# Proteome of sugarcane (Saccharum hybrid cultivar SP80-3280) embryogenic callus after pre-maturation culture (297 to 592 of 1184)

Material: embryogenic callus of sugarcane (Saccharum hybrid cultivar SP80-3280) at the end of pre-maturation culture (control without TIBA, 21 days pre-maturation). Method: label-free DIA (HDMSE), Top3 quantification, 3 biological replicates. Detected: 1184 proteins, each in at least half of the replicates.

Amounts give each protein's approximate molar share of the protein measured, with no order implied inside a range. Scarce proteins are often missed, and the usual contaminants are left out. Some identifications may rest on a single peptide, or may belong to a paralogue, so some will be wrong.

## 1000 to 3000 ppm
gene_or_accession	protein_name
Sspon.01G0003170-3C	phosphoserine aminotransferase 1, chloroplastic-like
Sspon.01G0021230-1A	probable serine protease EDA2
Sspon.01G0031950-2D	Glycine-rich RNA-binding protein RZ1A
Sspon.02G0008540-2B	Chitin elicitor-binding protein
Sspon.02G0010910-1A	proteasome subunit beta type-1
Sspon.05G0001800-3D	26S proteasome non-ATPase regulatory subunit 7 homolog A
Sspon.05G0008290-1A	Malate synthase, glyoxysomal
Sspon.05G0012190-2C	calnexin homolog
Sspon.06G0004340-1A	cytochrome c1-2, heme protein, mitochondrial
Sspon.06G0016650-1T	xylanase inhibitor protein 2-like
Sspon.07G0003280-2B	mitochondrial outer membrane protein porin 2-like
Sspon.08G0005280-1P	RNA-binding (RRM/RBD/RNP motifs) family protein
Sspon.08G0010390-2C	Ubiquitin receptor RAD23c
Sspon.08G0016220-1T	transketolase, chloroplastic

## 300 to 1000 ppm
gene_or_accession	name
Sspon.01G0000160-1A	quinone oxidoreductase-like
Sspon.01G0001680-1A	ADP,ATP carrier protein 1, mitochondrial-like
Sspon.01G0002150-4D	putative aconitate hydratase, cytoplasmic
Sspon.01G0004170-1A	adenylosuccinate synthetase 1, chloroplastic
Sspon.01G0005150-1A	inositol-3-phosphate synthase
Sspon.01G0005520-1A	40S ribosomal protein S3a
Sspon.01G0006140-1P	26S proteasome regulatory subunit 6B homolog
Sspon.01G0006740-1A	40S ribosomal protein S3a
Sspon.01G0008000-1T	pathogenesis-related protein 1
Sspon.01G0008600-1A	14 kDa zinc-binding protein
Sspon.01G0009320-1A	Fanconi anemia group I protein homolog
Sspon.01G0009460-2B	serine/arginine-rich-splicing factor SR34
Sspon.01G0009630-1A	40S ribosomal protein S21
Sspon.01G0009770-1A	probable nucleolar protein 5-2
Sspon.01G0009840-1A	nucleolar protein NOP56-like protein
Sspon.01G0011850-1A	sucrose synthase 2
Sspon.01G0012730-1A	probable indole-3-acetic acid-amido synthetase GH3.8
Sspon.01G0013210-3P	putative glutathione S-transferase GSTU6
Sspon.01G0013410-2P	probable glutathione S-transferase GSTU6
Sspon.01G0014190-1A	RNA-binding KH domain-containing protein PEPPER
Sspon.01G0014210-1A	nucleoside diphosphate kinase 1
Sspon.01G0014350-1P	probable histone H2AXb
Sspon.01G0014960-1A	eukaryotic translation initiation factor 3 subunit B
Sspon.01G0016620-1A	L-Aspartase-like family protein
Sspon.01G0018000-1A	GDP-mannose 3,5-epimerase 1
Sspon.01G0019110-3C	heterogeneous nuclear ribonucleoprotein 1-like
Sspon.01G0020440-1A	Eukaryotic translation initiation factor 2 subunit alpha
Sspon.01G0022650-2B	lysine--tRNA ligase
Sspon.01G0022700-1A	60S ribosomal protein L10-3
Sspon.01G0023340-1A	protein Z
Sspon.01G0024520-1P	5-methyltetrahydropteroyltriglutamate--homocysteine methyltransferase 1
Sspon.01G0025010-3C	glycine-rich RNA-binding protein 2
Sspon.01G0025080-2C	acidic leucine-rich nuclear phosphoprotein 32-related protein 2
Sspon.01G0025920-1A	beta-glucosidase 8
Sspon.01G0026140-2B	succinate dehydrogenase subunit 5, mitochondrial
Sspon.01G0026910-1A	exportin-2
Sspon.01G0027140-1A	actin-1
Sspon.01G0028490-1A	60S ribosomal protein L13a-4
Sspon.01G0028570-1A	aspartate-semialdehyde dehydrogenase
Sspon.01G0028910-2B	glucose-6-phosphate isomerase, cytosolic
Sspon.01G0029450-1A	Tubulin beta-7 chain
Sspon.01G0030800-1A	predicted protein
Sspon.01G0031280-1A	actin-depolymerizing factor 3
Sspon.01G0032970-2D	26S proteasome non-ATPase regulatory subunit 12 homolog A-like
Sspon.01G0035900-2P	T-complex protein 1 subunit gamma
Sspon.01G0037080-1B	26S proteasome non-ATPase regulatory subunit 4
Sspon.01G0038140-1B	vicilin-like seed storage protein At2g28490
Sspon.01G0040550-2C	probable indole-3-acetic acid-amido synthetase GH3.8
Sspon.01G0042790-1B	Alanine aminotransferase 2
Sspon.01G0048570-1P	40S ribosomal protein S15
Sspon.01G0052460-1C	40S ribosomal protein S7
Sspon.01G0052750-1C	40S ribosomal protein S28
Sspon.01G0052770-1C	probable LL-diaminopimelate aminotransferase, chloroplastic
Sspon.02G0001640-2C	elongation factor 1-beta
Sspon.02G0001870-1A	Protein transport protein SEC31 homolog B
Sspon.02G0002320-1A	Proteasome subunit alpha type-3
Sspon.02G0003400-2B	alanine aminotransferase 2
Sspon.02G0004590-2B	tubulin alpha-1 chain
Sspon.02G0004830-1A	polygalacturonase inhibitor 1
Sspon.02G0005820-1A	probable proteasome inhibitor
Sspon.02G0007110-1A	ATP synthase subunit delta', mitochondrial
Sspon.02G0007340-1A	COP9 signalosome complex subunit 7 isoform X3
Sspon.02G0007660-1A	Serine carboxypeptidase-like
Sspon.02G0008310-1A	UDP-glucose pyrophosphorylase2
Sspon.02G0010620-2B	pyruvate dehydrogenase E1 component subunit beta-2, mitochondrial
Sspon.02G0010980-1A	probable glucan endo-1,3-beta-glucosidase A6
Sspon.02G0011690-1A	eukaryotic translation initiation factor 3 subunit C
Sspon.02G0011880-3D	nuclear transcription factor Y subunit C-6
Sspon.02G0011980-1A	Heat shock protein Hsp90
Sspon.02G0012840-1A	phosphoribosylaminoimidazole-succinocarboxamide synthase, chloroplastic isoform X1
Sspon.02G0013220-1P	alpha-amylase isozyme 3D
Sspon.02G0013900-1A	aldehyde dehydrogenase family 7 member A1
Sspon.02G0016040-1P	Hypersensitive-induced response protein 1
Sspon.02G0016080-1A	ribosomal protein L35A
Sspon.02G0021530-2B	calreticulin
Sspon.02G0022460-2P	40S ribosomal protein S2-3
Sspon.02G0022630-2B	DEAD-box ATP-dependent RNA helicase 52B-like
Sspon.02G0023330-3C	glycine-rich RNA-binding protein RZ1C-like
Sspon.02G0025080-2B	TPR domain containing protein
Sspon.02G0026030-1A	eukaryotic translation initiation factor 5A-1/2
Sspon.02G0026110-1A	probable pyridoxal 5'-phosphate synthase subunit PDX1.1
Sspon.02G0026790-1P	xylanase inhibitor protein 1-like
Sspon.02G0028800-1A	ATP-citrate synthase alpha chain protein 3
Sspon.02G0030070-1A	adenine phosphoribosyltransferase 1
Sspon.02G0031930-2B	cysteine synthase
Sspon.02G0032500-1A	acetyl-CoA acetyltransferase, cytosolic 1-like
Sspon.02G0032750-2C	GTP-binding protein SAR1A
Sspon.02G0032960-1B	T-complex protein 1 subunit zeta 1
Sspon.02G0034520-1B	cell wall protein IFF6-like
Sspon.02G0034650-2D	zeamatin-like protein
Sspon.02G0040990-1B	Eukaryotic translation initiation factor 3 subunit E
Sspon.02G0046580-2D	xylose isomerase
Sspon.02G0048980-1C	proteasome subunit beta type-4
Sspon.02G0053370-1C	methyl-CpG-binding domain-containing protein 11-like
Sspon.02G0053710-2D	26S proteasome non-ATPase regulatory subunit 11 homolog
Sspon.02G0058670-1D	succinate dehydrogenase [ubiquinone] flavoprotein subunit, mitochondrial
Sspon.02G0059770-1D	importin subunit beta-1
Sspon.03G0001320-1A	60S ribosomal protein L5-1
Sspon.03G0002980-1A	triosephosphate isomerase, cytosolic
Sspon.03G0004290-1P	phosphoglycerate kinase, chloroplastic
Sspon.03G0004860-1A	ras-related protein RIC1
Sspon.03G0005080-1A	DNA repair RAD52-like protein 1, mitochondrial
Sspon.03G0007520-2P	RGG repeats nuclear RNA binding protein A-like
Sspon.03G0007520-3D	plasminogen activator inhibitor 1 RNA-binding protein
Sspon.03G0007870-1A	WD-40 repeat-containing protein MSI4
Sspon.03G0009390-4D	60S ribosomal protein L18a isoform X2
Sspon.03G0009530-1P	ribokinase
Sspon.03G0010040-1P	isocitrate dehydrogenase
Sspon.03G0010040-2B	cytosolic isocitrate dehydrogenase
Sspon.03G0010210-3C	malate dehydrogenase, mitochondrial
Sspon.03G0011230-2C	probable aldo-keto reductase 1
Sspon.03G0011410-1A	peroxiredoxin-2C
Sspon.03G0011500-1A	putative cytochrome c oxidase subunit 5b-like
Sspon.03G0012320-1A	probable V-type proton ATPase subunit d
Sspon.03G0013610-2B	peroxidase 72
Sspon.03G0013810-1A	NADH-cytochrome b5 reductase-like protein
Sspon.03G0014720-4D	protein disulfide isomerase-like 2-1
Sspon.03G0015020-3C	peroxidase 1-like
Sspon.03G0015030-1P	peroxidase 1-like
Sspon.03G0016300-1A	pentatricopeptide repeat-containing protein At1g80270, mitochondrial-like
Sspon.03G0016320-1A	coatomer subunit beta-2
Sspon.03G0016950-2B	26S proteasome non-ATPase regulatory subunit 14 homolog
Sspon.03G0016970-2B	peroxiredoxin-2F, mitochondrial
Sspon.03G0017510-1A	GTP-binding protein SAR1A
Sspon.03G0017690-1A	T-complex protein 1 subunit beta
Sspon.03G0022020-1P	ubiquitin carboxyl-terminal hydrolase 14
Sspon.03G0025190-1A	OB-fold nucleic acid binding domain containing protein
Sspon.03G0027260-1B	6-phosphogluconate dehydrogenase, decarboxylating 1
Sspon.03G0028260-1P	glycine-rich RNA-binding protein 2
Sspon.03G0028600-1B	cysteine proteinase EP-B 2
Sspon.03G0029970-1B	vegetative incompatibility protein HET-E-1-like
Sspon.03G0032470-2C	probable aldo-keto reductase 1
Sspon.03G0033350-2C	DEAD-box ATP-dependent RNA helicase 15
Sspon.03G0044930-1D	cell division cycle 5-like protein
Sspon.04G0000020-1A	thioredoxin reductase NTRB
Sspon.04G0000280-1P	protein BTR1
Sspon.04G0000320-1A	probable mediator of RNA polymerase II transcription subunit 36b
Sspon.04G0000920-1A	glutathione reductase, cytosolic
Sspon.04G0001300-1A	26S proteasome regulatory subunit 6A homolog
Sspon.04G0001820-1P	T-complex protein 1 subunit alpha
Sspon.04G0002070-2B	26S proteasome regulatory subunit 7A
Sspon.04G0003110-1A	annexin p35
Sspon.04G0003870-4D	formin-like protein 16
Sspon.04G0004570-1A	Retrotransposon protein Ty1-copia subclass
Sspon.04G0005220-1A	ATP synthase subunit O, mitochondrial
Sspon.04G0005370-1A	ornithine carbamoyltransferase, chloroplastic
Sspon.04G0005910-2B	acetylornithine deacetylase
Sspon.04G0007070-1A	GTP-binding protein YPTM2
Sspon.04G0008080-1P	adenosine kinase 2
Sspon.04G0008350-2C	RAN GTPase-activating protein 2
Sspon.04G0008600-1A	acetolactate synthase small subunit 2, chloroplastic
Sspon.04G0008920-1P	26S proteasome non-ATPase regulatory subunit 6
Sspon.04G0009080-1A	elongation factor Tu, chloroplastic
Sspon.04G0009330-2B	glycerophosphodiester phosphodiesterase GDPDL3
Sspon.04G0011310-3C	TUDOR-SN protein 1
Sspon.04G0013020-1A	Peroxisomal fatty acid beta-oxidation multifunctional protein
Sspon.04G0013460-1T	cinnamoyl CoA reductase-like 2a
Sspon.04G0014420-2P	peroxidase P7-like
Sspon.04G0014500-1A	aspartate aminotransferase
Sspon.04G0014600-1A	citrate synthase, glyoxysomal-like
Sspon.04G0014600-2B	citrate synthase, glyoxysomal-like
Sspon.04G0014930-1A	elongation factor 1-gamma 2
Sspon.04G0015330-1A	26S proteasome regulatory subunit 8 homolog A
Sspon.04G0015770-1A	fumarylacetoacetase
Sspon.04G0015990-1A	citrate synthase 4, mitochondrial-like
Sspon.04G0017180-1A	V-type proton ATPase catalytic subunit A
Sspon.04G0018460-2C	26S proteasome non-ATPase regulatory subunit 2 homolog A
Sspon.04G0018470-1A	eukaryotic initiation factor 4A
Sspon.04G0018980-1A	probable ATP synthase 24 kDa subunit, mitochondrial
Sspon.04G0019330-3C	SWIb domain-containing protein
Sspon.04G0019890-4D	serine/arginine-rich splicing factor RS41-like isoform X1
Sspon.04G0021150-1A	SKP1-like protein 1 isoform X2
Sspon.04G0021450-1B	DEAD-box ATP-dependent RNA helicase 34
Sspon.04G0021790-1B	glutathione reductase, cytosolic
Sspon.04G0022010-3D	serine carboxypeptidase 24
Sspon.04G0024680-1B	Adenine phosphoribosyltransferase 2
Sspon.04G0025040-1B	prohibitin-3, mitochondrial-like
Sspon.04G0025040-1P	prohibitin-3, mitochondrial-like
Sspon.04G0027390-2C	KH domain-containing protein
Sspon.04G0029110-1B	proteasome subunit alpha type-1
Sspon.04G0033170-1C	apoptosis inhibitor 5-like protein API5
Sspon.05G0000280-1A	probable aspartyl protease At4g16563
Sspon.05G0001970-2B	Plasma membrane ATPase
Sspon.05G0002120-3D	probable inactive UDP-arabinopyranose mutase 2 isoform X2
Sspon.05G0002290-4D	oryzain alpha chain
Sspon.05G0002870-1A	probable glutathione S-transferase GSTU1
Sspon.05G0004890-2C	dihydrolipoyllysine-residue succinyltransferase component of 2-oxoglutarate dehydrogenase complex
Sspon.05G0007530-1A	polyadenylate-binding protein 2
Sspon.05G0012190-1A	calnexin homolog
Sspon.05G0012390-2B	glycine--tRNA ligase, mitochondrial 1-like
Sspon.05G0012560-3C	Dihydrolipoyllysine-residue succinyltransferase component of 2-oxoglutarate dehydrogenase complex
Sspon.05G0016070-3C	serine carboxypeptidase-like 42
Sspon.05G0016210-1A	multiple organellar RNA editing factor 1, mitochondrial-like
Sspon.05G0017040-1A	Chitinase 2
Sspon.05G0017050-2C	Chitinase 2
Sspon.05G0018290-1A	calcium-dependent protein kinase 24
Sspon.05G0019670-1P	Pyruvate kinase 1, cytosolic
Sspon.05G0020020-3D	calcium-binding protein CBP-like
Sspon.05G0029670-1B	Clathrin, heavy chain
Sspon.05G0030670-1P	macrophage migration inhibitory factor homolog isoform X1
Sspon.05G0037440-1D	26S proteasome non-ATPase regulatory subunit 1 homolog A-like isoform X2
Sspon.06G0000200-2P	puromycin-sensitive aminopeptidase
Sspon.06G0001460-2B	
Sspon.06G0002940-1A	ubiquitin thioesterase otubain-like
Sspon.06G0003220-1A	14-3-3-like protein GF14-C
Sspon.06G0003280-1P	ankyrin repeat domain-containing protein 2A-like
Sspon.06G0004000-3C	probable 26S proteasome non-ATPase regulatory subunit 3
Sspon.06G0006290-3D	betaine aldehyde dehydrogenase 2
Sspon.06G0008900-1A	3-hydroxyacyl-[acyl-carrier-protein] dehydratase FabZ-like
Sspon.06G0009970-3D	putative glucose-6-phosphate translocator
Sspon.06G0010370-4P	adenylate kinase 4
Sspon.06G0012470-1A	succinate dehydrogenase [ubiquinone] iron-sulfur subunit 1, mitochondrial isoform X1
Sspon.06G0012570-1A	eukaryotic translation initiation factor 3 subunit G
Sspon.06G0013250-1A	GroES-like zinc-binding alcohol dehydrogenase family protein
Sspon.06G0013710-1A	40S ribosomal protein S13
Sspon.06G0013850-2B	SKP1-like protein
Sspon.06G0015890-1A	putative H/ACA ribonucleoprotein complex subunit 1-like protein 1
Sspon.06G0018510-3C	probable glutathione S-transferase GSTU6
Sspon.06G0019020-3C	glucan endo-1,3-beta-glucosidase-like
Sspon.06G0020080-1B	nuclear transport factor 2
Sspon.06G0020440-3D	RNA-binding protein 1-like
Sspon.06G0021590-1B	malate dehydrogenase, chloroplastic-like
Sspon.06G0021820-1B	aminopeptidase M1-B
Sspon.06G0027390-1P	mRNA splicing factor1
Sspon.06G0027900-1B	probable glutathione S-transferase GSTU6
Sspon.06G0032050-1C	T-complex protein 1 subunit theta
Sspon.06G0032610-1C	6-phosphogluconate dehydrogenase, decarboxylating 2, chloroplastic
Sspon.06G0032680-1C	probable alpha-mannosidase At5g13980
Sspon.07G0001200-1T	heterogeneous nuclear ribonucleoprotein H3 isoform X1
Sspon.07G0001660-1A	T-complex protein 1 subunit theta
Sspon.07G0003170-1A	60S ribosomal protein L28-1-like
Sspon.07G0003200-2B	Nucleosome assembly protein 1
Sspon.07G0003290-2D	eukaryotic translation initiation factor 3 subunit F
Sspon.07G0004610-1A	sulfite reductase [ferredoxin], chloroplastic
Sspon.07G0006500-1A	40S ribosomal protein S15a-1
Sspon.07G0006600-2B	Delta-1-pyrroline-5-carboxylate synthase B
Sspon.07G0007390-2P	Putative patellin family protein
Sspon.07G0007970-1A	tubulin beta-2 chain
Sspon.07G0008410-3C	chitinase 2-like
Sspon.07G0010540-1A	40S ribosomal protein S4
Sspon.07G0011510-1A	Heat shock protein 4
Sspon.07G0011520-1A	Heat shock protein 4
Sspon.07G0011660-1A	60S ribosomal protein L13-2
Sspon.07G0012310-1A	cysteine-rich repeat secretory protein 55-like
Sspon.07G0014260-3D	glutamate--cysteine ligase A, chloroplastic
Sspon.07G0017060-2P	2-isopropylmalate synthase A-like
Sspon.07G0018540-4D	probable diaminopimelate decarboxylase, chloroplastic
Sspon.07G0019530-3C	probable L-ascorbate peroxidase 6, chloroplastic/mitochondrial
Sspon.07G0021630-1B	Aspartic proteinase A1
Sspon.07G0021630-2D	Aspartic proteinase A1
Sspon.07G0024870-1B	phosphoribosylformylglycinamidine cyclo-ligase, chloroplastic/mitochondrial
Sspon.07G0027630-2D	cytochrome b5
Sspon.07G0028350-1B	2-isopropylmalate synthase A-like
Sspon.07G0028580-1B	40S ribosomal protein S16
Sspon.07G0028890-2D	stem-specific protein TSJT1-like
Sspon.07G0034100-1C	2-alkenal reductase (NADP(+)-dependent)-like
Sspon.07G0035300-1D	Ubiquitin-conjugating enzyme E2 36
Sspon.07G0037760-1D	Argininosuccinate synthase, chloroplastic
Sspon.08G0000150-1A	2-oxoglutarate dehydrogenase, mitochondrial-like
Sspon.08G0001270-2B	endoplasmin homolog
Sspon.08G0003190-2B	cysteine protease Mir1
Sspon.08G0003610-2B	60S ribosomal protein L27
Sspon.08G0005160-3D	proteasome subunit beta type-3
Sspon.08G0007680-1A	berberine bridge enzyme-like 18
Sspon.08G0007950-3C	protein DJ-1 homolog A
Sspon.08G0013100-1P	BAG family molecular chaperone regulator 7
Sspon.08G0013240-1A	60S ribosomal protein L9
Sspon.08G0013440-2C	pyrophosphate-energized vacuolar membrane proton pump
Sspon.08G0013730-1A	ribonucleoside-diphosphate reductase large subunit
Sspon.08G0013780-1A	proteasome subunit alpha type-4-2
Sspon.08G0014990-3D	Nucleosome assembly protein 1
Sspon.08G0015870-1A	Proteasome subunit beta type-6
Sspon.08G0016530-2B	Serine/threonine-protein phosphatase 2A 65 kDa regulatory subunit A beta isoform
Sspon.08G0017570-1B	peptidyl-prolyl cis-trans isomerase CYP19-4-like isoform X2
Sspon.08G0021760-1B	pyrophosphate--fructose 6-phosphate 1-phosphotransferase subunit beta-like
Sspon.08G0022480-1B	20 kDa chaperonin, chloroplastic-like
Sspon.08G0022510-1T	3-oxoacyl-[acyl-carrier-protein] synthase I, chloroplastic
Sspon.08G0022540-1B	sucrose synthase 1
Sspon.08G0022630-1B	60S ribosomal protein L19-1
Sspon.08G0023150-2D	26S proteasome regulatory subunit 6A homolog
Sspon.08G0024210-1B	6-phosphogluconate dehydrogenase, decarboxylating 1
Sspon.08G0026670-1C	probable aquaporin TIP2-2